PLEOSDRAFT_1071269, Oxidoreductase in Pleurotus ostreatus

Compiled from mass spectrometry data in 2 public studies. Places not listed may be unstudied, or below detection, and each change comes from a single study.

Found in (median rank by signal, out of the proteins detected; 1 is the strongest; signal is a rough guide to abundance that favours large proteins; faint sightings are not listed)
* cultured cells  no. 2300 of 3500 (2 studies, 1900 to 2700)

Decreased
* Pleurotus ostreatus mycelium grown in submerged culture | xylose only vs glucose only as carbon source | 1.9x (n=2)
* Pleurotus ostreatus mycelium grown in submerged culture | 30% glucose/70% xylose vs glucose only as carbon source | 1.6x (n=2)